**Themis2 (Protein THEMIS2) in Mus musculus**

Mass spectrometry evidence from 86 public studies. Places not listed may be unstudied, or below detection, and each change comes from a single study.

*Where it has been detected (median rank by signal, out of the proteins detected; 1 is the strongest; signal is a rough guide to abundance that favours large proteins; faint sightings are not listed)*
- blood myeloid cells  rank 710 of 6000 (1 study)
- preosteoclasts  rank 1200 of 5600 (1 study)
- alveolar macrophages  rank 1100 of 4000 (1 study)
- spleen B cells  rank 1400 of 5900 (2 studies, 1300 to 1500)
- B cells  rank 1500 of 6000 (3 studies, 1200 to 1500)
- spinal cord macrophages  rank 1900 of 8400 (1 study)
- bone marrow-derived macrophages  rank 1500 of 5600 (10 studies, middle half 1200 to 1700)
- bone marrow monocytes  rank 1300 of 4100 (1 study)
- AML cells  rank 1700 of 5600 (1 study)
- activated B cells  rank 2100 of 7800 (2 studies, 1500 to 2800)
- splenic red pulp macrophages  rank 2000 of 6400 (1 study)
- marginal zone B cells  rank 1800 of 4900 (1 study)
- splenic marginal zone B cells  rank 1800 of 4900 (1 study)
- spleen  rank 2100 of 7000 (10 studies, middle half 1900 to 2800)
- peritoneal exudate cells  rank 1700 of 4700 (1 study)
- bone marrow inflammatory monocytes  rank 2100 of 6700 (1 study)
- Hoxb8-derived macrophages  rank 2000 of 5100 (2 studies, 1600 to 2400)
- lineage-negative bone marrow cells  rank 1800 of 4000 (1 study)
- liver-recruited macrophages  rank 1900 of 4600 (1 study)
- MutuDC cells  rank 2400 of 6400 (1 study)
- peritoneal macrophages  rank 2500 of 6800 (1 study)
- lung neutrophils  rank 2000 of 4000 (2 studies, 1800 to 2200)
- microglia  rank 2700 of 6600 (6 studies, 2300 to 4200)
- bone marrow neutrophils  rank 2200 of 4100 (2 studies, 2000 to 2400)
- immortalized bone marrow-derived macrophages  rank 2100 of 3900 (4 studies, 1200 to 2500)
- cultured microglia  rank 2900 of 7000 (1 study)
- synovial fluid cells  rank 1900 of 3100 (1 study)
- peritoneal mast cells  rank 2400 of 4700 (1 study)
- blood progenitor cells  rank 3300 of 8300 (1 study)
- femur  rank 2900 of 6200 (1 study)
- forearm bone  rank 3000 of 6400 (1 study)
- pelvis  rank 3000 of 6100 (1 study)
- bone marrow  rank 3500 of 7600 (2 studies, 3300 to 3700)
- RAW264.7 cells  rank 3000 of 5300 (3 studies, 1600 to 3500)
- immortalized macrophages  rank 3000 of 4900 (1 study)
- small intestine  rank 3600 of 6900 (1 study)
- BV-2 cells  rank 3900 of 8100 (1 study)
- bone marrow pro/pre-B cells  rank 2800 of 4200 (1 study)
- J774A.1 cells  rank 3400 of 5900 (1 study)
- calvaria  rank 3100 of 4600 (1 study)
- BMA3.1A7 cells  rank 3600 of 5500 (1 study)
- liver  rank 4700 of 8600 (3 studies, 4500 to 5700)
- gonadal white adipocytes  rank 4500 of 7600 (1 study)
- lung tumor  rank 3900 of 5500 (1 study)
- lung  rank 5300 of 9700 (1 study)
- epididymal white adipose tissue  rank 4500 of 6700 (2 studies, 4200 to 4700)
- CD8+ T cells  rank 4900 of 7700 (1 study)
- colon  rank 5400 of 8800 (1 study)
- IMG microglial cells  rank 5400 of 8100 (1 study)
- visceral adipose tissue  rank 5800 of 8700 (1 study)
- subcutaneous adipose tissue  rank 6100 of 8700 (1 study)

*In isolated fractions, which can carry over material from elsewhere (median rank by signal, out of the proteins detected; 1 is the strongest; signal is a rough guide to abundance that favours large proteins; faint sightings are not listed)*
- bone marrow, cytoplasm  rank 1400 of 7300 (1 study)
- bone marrow, membranes  rank 2500 of 8500 (1 study)

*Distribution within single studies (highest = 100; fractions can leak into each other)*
- spleen 100, bone marrow 57, subcutaneous white adipose tissue 30, lung 29, down to gonadal adipose tissue 20

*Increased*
- FACS-sorted blood progenitor cells from mice; GATA-2 -77 enhancer mutant vs wild type: 1.7x (n=3)
- bone marrow-derived macrophages from mice; LPS (24 h) vs untreated, wild type: 2.3x (n=3)
- bone marrow-derived macrophages from mice; LPS (48 h) vs untreated, wild type: 2.5x (n=3)
- bone marrow-derived macrophages of C57BL/6 mice differentiated in culture with CSF1; LPS vs untreated: 2.6x (n=3)
- bone marrow-derived macrophages differentiated in vitro with M-CSF from C57BL/6J mice; LPS (10 ng/ml, 24 h) vs untreated: 2x (n=4)
- decellularized extracellular matrix of colon from mice; DSS colitis day 10 vs healthy: 2.4x (n=5)
- neutrophils differentiated from mouse Hoxb8 cells for 4 days vs mouse Hoxb8 cell-derived progenitors, before differentiation; day 4 neutrophils vs day 0 progenitors, control cells: 2.9x (n=3)
- Lin-negative leukemia stem cells sorted from spleens of leukemic mice; Slc6a6 (TauT) knockout vs wild type: 2.7x (n=5)
- liver of mice; CDAHFD vs regular chow: 1.7x (n=6)
- liver of adult male mice; fast food-mimicking diet vs low-fat diet, both at 22 °C for 24 weeks: 2.2x (n=6)
- macrophages differentiated in culture from mouse Hoxb8 progenitors with M-CSF; LPS (100 ng/ml, 24 h) vs untrained: 2.4x (n=4)
- macrophages differentiated in culture from mouse Hoxb8 progenitors with M-CSF; poly(I:C) (10 µg/ml, 24 h) vs untrained: 3x (n=4)
- MutuDC dendritic cell line from mouse; CpG vs mock: 4.7x (n=3)
- pancreas of mice; cerulein-induced acute pancreatitis vs sham: 1.9x (n=6)
- phagosomes isolated from RAW264.7 mouse macrophages; IFN-γ activation vs resting: 4.4x (n=3)
- right ventricle of mice; Pkp2 conditional knockout vs control: 1.3x (n=5)
- back skin of adult mice; imiquimod with vehicle gel vs vehicle gel only: 2.1x (n=6)
- sorted male germ cells from mouse testis; zygotene vs leptotene spermatocytes: 2.7x (n=3)
- sorted male germ cells from mouse testis; early diplotene vs late pachytene spermatocytes: 4.2x (n=3)
- spleen of C57BL/6J mice; 4 weeks vs 1 week of age: 3x (n=10)

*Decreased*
- primary B cells from mouse lymph nodes; activated vs naive: 3.2x (n=3)
- B cells purified from lymph nodes of adult C57BL/6 mice; anti-IgM (40 h) vs naive: 3.1x (n=3)
- B cells purified from lymph nodes of adult C57BL/6 mice; anti-IgM + anti-CD40 (40 h) vs naive: 2.9x (n=3)
- B cells purified from lymph nodes of adult C57BL/6 mice; anti-IgM + anti-CD40 + IL-4 (40 h) vs naive: 3.1x (n=3)
- B cells purified from lymph nodes of adult C57BL/6 mice; anti-IgM + IL-4 (40 h) vs naive: 3.3x (n=3)
- bone marrow-derived macrophages differentiated in vitro with M-CSF from C57BL/6J mice; LPS plus dexamethasone vs LPS alone (24 h): 1.7x (n=4)
- immortalized mouse macrophages (wild type); LPS (6 h) vs untreated: 2x (n=3)
- immortalized mouse macrophages (wild type); LPS (24 h) vs untreated: 2.8x (n=3)
- immortalized mouse macrophages with CRISPR MARCKS knockout; LPS (6 h) vs untreated, in MARCKS knockout cells: 1.7x (n=3)
- immortalized mouse macrophages with CRISPR MARCKS knockout; LPS (24 h) vs untreated, in MARCKS knockout cells: 5.5x (n=3)
- cultured primary mouse mast cells; IL-4 and IL-33 vs untreated: 1.7x (n=4)
- cultured primary mouse mast cells; IgE, IL-4 and IL-33 vs untreated: 2.1x (n=4)

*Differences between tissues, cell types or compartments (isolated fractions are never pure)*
- Mus musculus; pDC vs cDC2: 1.7x lower (n=4)